Protein changes in human imBMEP-A erythroid progenitor cells after seven days of erythroid differentiation (rows 1–478 of 1436)

imBMEP-A is an immortalized human erythroid line derived from CD71-positive bone marrow reticulocyte progenitors. It is being developed for producing red blood cells in culture, but it enucleates poorly. Here the cells were induced to differentiate, and cells at day 7 were compared with cells at day 0. The study was designed around knockdown of the microRNA miR-30a-5p in this line.

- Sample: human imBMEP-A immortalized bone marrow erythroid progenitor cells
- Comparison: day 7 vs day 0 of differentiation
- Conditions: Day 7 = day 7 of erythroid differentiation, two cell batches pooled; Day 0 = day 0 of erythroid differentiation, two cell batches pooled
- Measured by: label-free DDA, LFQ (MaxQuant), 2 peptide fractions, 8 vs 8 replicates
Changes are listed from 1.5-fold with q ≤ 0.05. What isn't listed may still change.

Of 3094 proteins compared, 627 were higher and 809 lower in “Day 7” than in “Day 0”.

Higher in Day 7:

| Gene | Factor | Replicates agreeing |
| --- | --- | --- |
| ANXA1 | 440× | 8/8 |
| CA1 | 240× | 8/8 |
| GSN | 200× | 8/8 |
| MVP | 160× | 8/8 |
| C11orf96 | 90× | 8/8 |
| PBXIP1 | 83× | 8/8 |
| H1-0 | 73× | 8/8 |
| ISG15 | 67× | 8/8 |
| NMI | 62× | 8/8 |
| HMOX1 | 44× | 8/8 |
| PLGRKT | 32× | 2/2 |
| TXNIP | 28× | 8/8 |
| CDKN1B | 23× | 8/8 |
| SELENBP1 | 22× | 8/8 |
| ANXA5 | 18× | 8/8 |
| GDI1 | 17× | 8/8 |
| DYSF | 16× | 8/8 |
| PI4K2A | 16× | 8/8 |
| PRG2 | 15× | 8/8 |
| SLC4A1 | 14× | 8/8 |
| CLIC2 | 14× | 8/8 |
| CRYM | 13× | 8/8 |
| MAPRE3 | 13× | 8/8 |
| HLA-A | 11× | 8/8 |
| NPL | 11× | 8/8 |
| EPB42 | 11× | 8/8 |
| PGM2L1 | 10× | 8/8 |
| DMTN | 10× | 8/8 |
| ACADS | 9.8× | 8/8 |
| PRDX5 | 9.4× | 8/8 |
| NUSAP1 | 9.3× | 8/8 |
| CFB | 9.2× | 8/8 |
| VCY | 9.2× | 8/8 |
| ENDOD1 | 9× | 8/8 |
| BPGM | 9× | 8/8 |
| CFH | 8.9× | 8/8 |
| ATP6V0A1 | 8.4× | 7/7 |
| NT5C3A | 7.8× | 8/8 |
| GLUL | 7.8× | 8/8 |
| GLB1 | 7.7× | 7/7 |
| TRIM21 | 7.4× | 8/8 |
| VCL | 7.2× | 8/8 |
| GRIPAP1 | 6.7× | 8/8 |
| GNS | 6.5× | 8/8 |
| LXN | 6.1× | 8/8 |
| FLOT2 | 6× | 8/8 |
| MAP1S | 6× | 5/5 |
| AHNAK | 5.9× | 8/8 |
| SH3BGRL3 | 5.9× | 8/8 |
| SDSL | 5.7× | 8/8 |
| EML1 | 5.7× | 8/8 |
| SHTN1 | 5.6× | 8/8 |
| ARHGEF2 | 5.6× | 8/8 |
| HAGH | 5.5× | 8/8 |
| APPL2 | 5.5× | 7/7 |
| LMNA | 5.4× | 8/8 |
| CMAS | 5.4× | 8/8 |
| G6PD | 5.4× | 8/8 |
| NAGK | 5.4× | 7/7 |
| EML2 | 5.3× | 8/8 |
| STX5 | 5.3× | 8/8 |
| RTN1 | 5.3× | 8/8 |
| STOM | 5.3× | 8/8 |
| GSTO1 | 5.2× | 8/8 |
| EHD1 | 5.2× | 8/8 |
| ASAH1 | 5.2× | 8/8 |
| ANXA2/ANXA2P2 | 5× | 8/8 |
| SMIM1 | 5× | 8/8 |
| GRN | 5× | 8/8 |
| GLG1 | 5× | 8/8 |
| HEXIM1 | 4.9× | 8/8 |
| WBP2 | 4.9× | 8/8 |
| H1-2 | 4.9× | 8/8 |
| SDCBP | 4.8× | 8/8 |
| TP53BP1 | 4.8× | 8/8 |
| TXNRD2 | 4.8× | 8/8 |
| TRIM58 | 4.7× | 6/6 |
| WDR44 | 4.6× | 8/8 |
| NIPSNAP2 | 4.6× | 8/8 |
| NUDT4B | 4.6× | 8/8 |
| MBOAT7 | 4.6× | 7/7 |
| TSC22D4 | 4.6× | 8/8 |
| MAP1LC3B/MAP1LC3B2/MAP1LC3A | 4.6× | 8/8 |
| AK1 | 4.5× | 8/8 |
| ALDH6A1 | 4.3× | 8/8 |
| TMBIM1 | 4.3× | 8/8 |
| VAMP7 | 4.3× | 8/8 |
| LHPP | 4.3× | 8/8 |
| LASP1 | 4.3× | 8/8 |
| FLOT1 | 4.3× | 8/8 |
| H3-3A | 4.2× | 8/8 |
| CAPN1 | 4.2× | 8/8 |
| MYL4 | 4.1× | 8/8 |
| YOD1 | 4.1× | 8/8 |
| CD55 | 4× | 8/8 |
| SLC2A1 | 3.9× | 8/8 |
| CHMP1B | 3.9× | 8/8 |
| APOD | 3.8× | 8/8 |
| CPT2 | 3.8× | 8/8 |
| PIP4P1 | 3.7× | 6/6 |
| NCEH1 | 3.7× | 8/8 |
| C11orf54 | 3.7× | 8/8 |
| ANK1 | 3.7× | 8/8 |
| LCP1 | 3.7× | 6/7 |
| PRKAR1A | 3.7× | 7/8 |
| VCPIP1 | 3.6× | 8/8 |
| PSME2 | 3.6× | 8/8 |
| CA2 | 3.6× | 8/8 |
| SLC30A1 | 3.6× | 8/8 |
| GSTZ1 | 3.5× | 8/8 |
| ACAA2 | 3.5× | 8/8 |
| WIPI1 | 3.5× | 6/6 |
| HTATIP2 | 3.5× | 8/8 |
| HSPA5 | 3.5× | 8/8 |
| HMGCL | 3.5× | 8/8 |
| EIF4A2 | 3.4× | 8/8 |
| S100A6 | 3.4× | 8/8 |
| PRXL2A | 3.4× | 8/8 |
| ANXA4 | 3.4× | 8/8 |
| POR | 3.4× | 7/8 |
| FTH1 | 3.4× | 8/8 |
| PSME1 | 3.4× | 8/8 |
| CARHSP1 | 3.4× | 8/8 |
| CORO1C | 3.4× | 8/8 |
| CD44 | 3.4× | 8/8 |
| HIBADH | 3.4× | 8/8 |
| GMPR2 | 3.3× | 8/8 |
| IRF2BPL | 3.3× | 2/2 |
| EIF2AK2 | 3.3× | 6/6 |
| ESPN | 3.3× | 8/8 |
| H3-7 | 3.3× | 7/8 |
| PTTG1IP | 3.3× | 4/4 |
| GUK1 | 3.3× | 8/8 |
| TOP1 | 3.3× | 8/8 |
| LAMTOR1 | 3.3× | 8/8 |
| PLSCR1 | 3.2× | 7/7 |
| NIT1 | 3.2× | 8/8 |
| TMEM106B | 3.2× | 8/8 |
| CCDC71L | 3.2× | 8/8 |
| DHRS11 | 3.2× | 8/8 |
| HDDC3 | 3.2× | 8/8 |
| SPTB | 3.2× | 8/8 |
| NECAP2 | 3.2× | 8/8 |
| HP1BP3 | 3.2× | 8/8 |
| ARG2 | 3.2× | 7/7 |
| SLC43A2 | 3.2× | 4/5 |
| TALDO1 | 3.2× | 8/8 |
| TPRG1L | 3.2× | 8/8 |
| CHMP1A | 3.2× | 8/8 |
| NDRG1 | 3.1× | 8/8 |
| LAMP2 | 3.1× | 8/8 |
| MYO18A | 3.1× | 8/8 |
| BORCS6 | 3.1× | 7/8 |
| IFI35 | 3.1× | 6/7 |
| RFESD | 3.1× | 8/8 |
| CTSB | 3.1× | 8/8 |
| RILP | 3.1× | 8/8 |
| RRAGC/RRAGD | 3× | 8/8 |
| TGM2 | 3× | 8/8 |
| FDXR | 3× | 8/8 |
| H1-3 | 3× | 8/8 |
| ATP6V0D1 | 3× | 8/8 |
| SPTA1 | 3× | 8/8 |
| FUNDC2 | 3× | 4/4 |
| CLIP1 | 3× | 7/7 |
| ACOT13 | 3× | 8/8 |
| LYPLAL1 | 3× | 8/8 |
| ANP32A | 3× | 8/8 |
| CAP1 | 3× | 8/8 |
| TMED1 | 2.9× | 5/6 |
| COMT | 2.9× | 5/5 |
| BROX | 2.9× | 8/8 |
| MMAB | 2.9× | 7/7 |
| CTSL | 2.9× | 8/8 |
| IAH1 | 2.9× | 8/8 |
| RAB5B | 2.9× | 6/7 |
| RNPEP | 2.9× | 8/8 |
| PML | 2.9× | 8/8 |
| ATP5IF1 | 2.9× | 8/8 |
| DNAJB11 | 2.9× | 8/8 |
| RAC2 | 2.9× | 8/8 |
| C11orf68 | 2.9× | 8/8 |
| PURA | 2.9× | 8/8 |
| AKR1A1 | 2.9× | 8/8 |
| LMNB2 | 2.9× | 8/8 |
| UBQLN2 | 2.8× | 8/8 |
| GPX1 | 2.8× | 8/8 |
| CLYBL | 2.8× | 7/8 |
| SH3BP5L | 2.8× | 7/7 |
| LSM6 | 2.8× | 8/8 |
| RNF123 | 2.8× | 8/8 |
| WARS1 | 2.7× | 8/8 |
| KGD4 | 2.7× | 7/8 |
| EBF2/EBF1/EBF3 | 2.7× | 8/8 |
| A1BG | 2.7× | 7/7 |
| CROCC | 2.7× | 8/8 |
| VCP | 2.7× | 8/8 |
| DPCD | 2.7× | 8/8 |
| DECR1 | 2.7× | 8/8 |
| SCRN2 | 2.7× | 8/8 |
| LAMP1 | 2.7× | 8/8 |
| ARL3 | 2.7× | 7/8 |
| IDH1 | 2.7× | 8/8 |
| SNX27 | 2.7× | 8/8 |
| IMPA1 | 2.7× | 8/8 |
| MACROD1 | 2.7× | 7/7 |
| FN3KRP | 2.7× | 6/6 |
| PITHD1 | 2.7× | 8/8 |
| H1-5 | 2.7× | 8/8 |
| CHCHD3 | 2.6× | 8/8 |
| CKB | 2.6× | 8/8 |
| DNAJB1 | 2.6× | 8/8 |
| GMPR | 2.6× | 8/8 |
| NRBP1 | 2.6× | 8/8 |
| TMOD1 | 2.6× | 8/8 |
| LBR | 2.6× | 8/8 |
| SEC62 | 2.6× | 8/8 |
| HMGA1 | 2.6× | 8/8 |
| CENPB | 2.6× | 8/8 |
| MANF | 2.6× | 8/8 |
| SRSF4 | 2.6× | 7/7 |
| PPOX | 2.6× | 8/8 |
| NUP54 | 2.6× | 8/8 |
| ATP6V1G1 | 2.6× | 8/8 |
| CTSD | 2.6× | 8/8 |
| GABARAPL2 | 2.6× | 8/8 |
| H2AX | 2.6× | 8/8 |
| ACAD8 | 2.6× | 8/8 |
| SPRYD4 | 2.6× | 8/8 |
| DDI2 | 2.6× | 8/8 |
| PURB | 2.6× | 7/8 |
| PPT1 | 2.6× | 6/6 |
| FTL | 2.6× | 8/8 |

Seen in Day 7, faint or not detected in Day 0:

| Gene | Replicates detected |
| --- | --- |
| IFIT3 | 8/8 |
| ARG1 | 8/8 |
| IFIT1 | 8/8 |
| CYBRD1 | 8/8 |
| CORO1B | 8/8 |
| SP6 | 8/8 |
| VWA5A | 7/8 |
| MECP2 | 7/8 |
| SAMD9 | 8/8 |
| PHYHD1 | 7/8 |
| IFIT5 | 8/8 |

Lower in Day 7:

| Symbol | Factor | Replicates agreeing |
| --- | --- | --- |
| PBK | 90× | 3/3 |
| SRPK1 | 80× | 8/8 |
| WDHD1 | 75× | 4/4 |
| PCNA | 63× | 6/6 |
| UAP1 | 59× | 5/5 |
| IMPDH1 | 56× | 3/3 |
| MSH6 | 56× | 6/6 |
| RRM1 | 55× | 7/7 |
| KDM1A | 41× | 6/6 |
| DPH2 | 36× | 3/3 |
| ATXN10 | 36× | 6/6 |
| GEMIN5 | 35× | 7/7 |
| DDX47 | 34× | 6/6 |
| DHFR | 34× | 3/3 |
| RFC4 | 31× | 5/5 |
| NCAPG | 29× | 3/3 |
| GNL2 | 29× | 4/4 |
| LARP4 | 27× | 5/5 |
| SMC4 | 27× | 8/8 |
| ACTL8 | 26× | 8/8 |
| NCAPD2 | 26× | 4/4 |
| MSH2 | 23× | 7/7 |
| JPT2 | 22× | 8/8 |
| CEBPZ | 22× | 4/4 |
| UBAP2 | 22× | 6/6 |
| ELAC2 | 20× | 7/7 |
| CDK1 | 20× | 5/5 |
| SMC2 | 20× | 6/6 |
| ARMC6 | 20× | 6/6 |
| PPP2R1B | 20× | 3/3 |
| KPNA2 | 19× | 8/8 |
| ACACA | 19× | 5/5 |
| ESF1 | 19× | 6/6 |
| ELP1 | 19× | 5/5 |
| DNAJC7 | 19× | 8/8 |
| TSR1 | 17× | 5/5 |
| RFC2 | 17× | 7/7 |
| CYP51A1 | 17× | 7/7 |
| NSA2 | 16× | 5/5 |
| NCAPH | 15× | 7/8 |
| NAF1 | 15× | 3/3 |
| BMS1 | 14× | 5/5 |
| RFC5 | 14× | 3/3 |
| NOP53 | 14× | 7/7 |
| WDR3 | 14× | 8/8 |
| CTU2 | 13× | 8/8 |
| BYSL | 13× | 8/8 |
| SKIC8 | 13× | 4/4 |
| RRM2 | 13× | 4/4 |
| ELP2 | 13× | 6/6 |
| ADSS2 | 13× | 8/8 |
| CLUH | 13× | 4/4 |
| BCL2L1 | 12× | 8/8 |
| RFC3 | 12× | 4/4 |
| UTP14A | 12× | 7/7 |
| SLIRP | 12× | 8/8 |
| PDCD11 | 12× | 4/5 |
| HEATR1 | 12× | 7/8 |
| PAK1IP1 | 11× | 7/7 |
| TRIP6 | 11× | 5/5 |
| ANAPC7 | 11× | 6/6 |
| EMG1 | 11× | 8/8 |
| POLR1E | 11× | 3/3 |
| CNOT1 | 11× | 5/5 |
| DNAAF5 | 11× | 4/4 |
| DDX18 | 11× | 8/8 |
| HAT1 | 11× | 7/7 |
| NOP16 | 10× | 5/5 |
| GRWD1 | 10× | 4/4 |
| GTPBP4 | 10× | 8/8 |
| ZNHIT2 | 10× | 6/6 |
| NOL6 | 10× | 4/4 |
| CAB39 | 9.9× | 7/7 |
| RBM28 | 9.9× | 4/5 |
| UTP15 | 9.8× | 3/3 |
| PUS7 | 9.8× | 8/8 |
| MYBBP1A | 9.7× | 8/8 |
| GLS | 9.7× | 5/5 |
| PAPOLA | 9.6× | 3/3 |
| ANKHD1 | 9.6× | 6/6 |
| DAP3 | 9.6× | 7/7 |
| EIF4G2 | 9.5× | 8/8 |
| DCTPP1 | 9.5× | 4/4 |
| NOB1 | 9.5× | 4/4 |
| DIMT1 | 9.5× | 4/4 |
| PPAN | 9.4× | 6/6 |
| RIOK1 | 9.3× | 2/2 |
| KEAP1 | 9.3× | 5/5 |
| LRRC40 | 9.2× | 8/8 |
| POF1B | 9.1× | 2/2 |
| POLR2A | 9× | 4/4 |
| APOBEC3C | 8.8× | 2/2 |
| NAT10 | 8.8× | 8/8 |
| NOP14 | 8.7× | 2/2 |
| CNN3 | 8.5× | 5/5 |
| MAD2L1 | 8.4× | 3/3 |
| LRPPRC | 8.2× | 8/8 |
| CKAP5 | 8.2× | 8/8 |
| NOM1 | 8.2× | 2/2 |
| SCML2 | 8.1× | 8/8 |
| JPT1 | 8.1× | 7/7 |
| MBD3 | 8.1× | 3/3 |
| CTNND1 | 8.1× | 8/8 |
| DDX56 | 8.1× | 5/5 |
| COIL | 8× | 2/2 |
| SPTBN1 | 7.8× | 6/6 |
| EDC4 | 7.7× | 8/8 |
| XPO5 | 7.7× | 8/8 |
| USP10 | 7.6× | 6/6 |
| SMARCC1 | 7.6× | 3/3 |
| GRSF1 | 7.5× | 5/5 |
| RPAP3 | 7.4× | 6/6 |
| POLE3 | 7.4× | 5/5 |
| DDX27 | 7.4× | 8/8 |
| PRRC2C | 7.4× | 3/3 |
| GIGYF2 | 7.3× | 6/6 |
| RCOR1 | 7.3× | 7/7 |
| CHD4 | 7.3× | 4/4 |
| PRKAR2B | 7.3× | 3/3 |
| HDLBP | 7.2× | 8/8 |
| PUM3 | 7.2× | 2/2 |
| NOC4L | 7.1× | 3/3 |
| ASNS | 7.1× | 8/8 |
| TSPY9/TSPY10/TSPY8/… | 7.1× | 3/3 |
| NTMT1 | 7.1× | 7/7 |
| ATXN2 | 7.1× | 4/4 |
| SUPT6H | 7× | 8/8 |
| TOMM34 | 7× | 6/6 |
| PPID | 6.9× | 6/6 |
| DDX20 | 6.9× | 5/5 |
| PWP2 | 6.9× | 8/8 |
| NAA25 | 6.8× | 4/4 |
| USP24 | 6.7× | 6/6 |
| UTP18 | 6.7× | 3/3 |
| NOL11 | 6.7× | 8/8 |
| GNL3 | 6.6× | 8/8 |
| ABCF2 | 6.6× | 5/5 |
| CDK2 | 6.5× | 4/4 |
| TOP2A | 6.5× | 6/7 |
| DHX36 | 6.5× | 2/2 |
| TBRG4 | 6.5× | 5/5 |
| MLH1 | 6.4× | 3/3 |
| RRP12 | 6.4× | 7/8 |
| RRP7A | 6.4× | 2/2 |
| MDN1 | 6.3× | 3/3 |
| MTHFD1L | 6.2× | 7/8 |
| CSK | 6.2× | 7/7 |
| NAA11 | 6.1× | 3/3 |
| PM20D2 | 6× | 2/2 |
| AQR | 6× | 3/3 |
| CDC73 | 5.9× | 5/5 |
| CTR9 | 5.9× | 4/4 |
| IQGAP2 | 5.9× | 6/7 |
| PES1 | 5.7× | 8/8 |
| PTCD3 | 5.7× | 8/8 |
| AK6 | 5.6× | 2/2 |
| NASP | 5.6× | 2/2 |
| YTHDF2 | 5.6× | 6/6 |
| CPNE3 | 5.6× | 7/7 |
| OGFOD1 | 5.5× | 2/2 |
| UTP3 | 5.5× | 8/8 |
| TBL1XR1 | 5.4× | 7/7 |
| TRIP13 | 5.3× | 6/6 |
| HBS1L | 5.3× | 6/6 |
| SPAG7 | 5.3× | 5/5 |
| CNBP | 5.3× | 8/8 |
| U2SURP | 5.2× | 8/8 |
| RNF114 | 5.2× | 8/8 |
| MRPS31 | 5.2× | 5/5 |
| CSDE1 | 5.2× | 8/8 |
| WDR74 | 5.2× | 6/6 |
| HMGCS1 | 5.1× | 8/8 |
| ATPAF1 | 5.1× | 2/2 |
| NUDCD3 | 5.1× | 5/5 |
| MRPS23 | 5.1× | 7/7 |
| HMOX2 | 5.1× | 4/4 |
| RPRD1A | 5× | 2/2 |
| SCAMP3 | 5× | 4/4 |
| PSMG2 | 5× | 6/6 |
| GFM1 | 5× | 8/8 |
| UPF2 | 5× | 2/2 |
| QTRT1 | 5× | 6/6 |
| POLR2B | 5× | 6/6 |
| TTC1 | 5× | 2/2 |
| RBBP4 | 4.9× | 8/8 |
| NDUFS8 | 4.9× | 4/4 |
| SCAF11 | 4.9× | 5/5 |
| DHPS | 4.9× | 2/2 |
| PPAT | 4.9× | 8/8 |
| MRPS2 | 4.9× | 6/6 |
| FTSJ3 | 4.9× | 8/8 |
| HK2 | 4.8× | 7/7 |
| STRBP | 4.8× | 2/2 |
| POLR3C | 4.8× | 2/2 |
| UBE2S | 4.8× | 3/3 |
| MRPL47 | 4.8× | 6/6 |
| RAP1GDS1 | 4.8× | 6/6 |
| LTV1 | 4.8× | 7/7 |
| BRIX1 | 4.7× | 7/7 |
| MRPS28 | 4.7× | 7/7 |
| IPO4 | 4.7× | 8/8 |
| IPO11 | 4.7× | 4/4 |
| BOP1 | 4.7× | 8/8 |
| RPF2 | 4.7× | 6/7 |
| HDAC2 | 4.6× | 6/6 |
| ZCCHC3 | 4.6× | 3/3 |
| UTP6 | 4.6× | 2/2 |
| PWP1 | 4.6× | 7/7 |
| ABCF3 | 4.6× | 2/2 |
| CMSS1 | 4.6× | 2/2 |
| MMS19 | 4.6× | 7/7 |
| TRIM33 | 4.5× | 5/5 |
| DCK | 4.5× | 4/4 |
| PRRC2A | 4.5× | 6/6 |
| WAPL | 4.5× | 7/7 |
| NMD3 | 4.5× | 3/3 |
| PALS2 | 4.5× | 7/7 |
| NXF1 | 4.4× | 7/7 |
| SHMT1 | 4.4× | 8/8 |
| RPL7L1 | 4.4× | 4/4 |
| MAPK14 | 4.4× | 4/4 |
| PLRG1 | 4.4× | 8/8 |
| CUL4A | 4.4× | 5/5 |
| MTA2 | 4.4× | 8/8 |
| TXNDC9 | 4.4× | 5/5 |
| MAP3K14 | 4.4× | 4/4 |
| RRP15 | 4.3× | 8/8 |
| XRN2 | 4.3× | 7/7 |
| WDR43 | 4.3× | 8/8 |
| CA8 | 4.3× | 8/8 |
| ITGB1 | 4.3× | 8/8 |
| RBM19 | 4.3× | 2/2 |
| DUT | 4.3× | 8/8 |
| TAL1 | 4.3× | 4/4 |

Proteins of DNA replication and mitosis fall sharply, including PCNA, RRM1, CDK1, MSH2, MSH6 and the condensin subunits SMC2, SMC4, NCAPG and NCAPD2, which fits withdrawal from the cell cycle. Carbonic anhydrase 1, band 3 (SLC4A1) and heme oxygenase 1 rise, as do interferon-stimulated proteins such as ISG15, NMI and IFIT1, IFIT3 and IFIT5. Some risers, such as apolipoprotein E, are also abundant in plasma, so part of their increase may come from the differentiation medium rather than from the cells.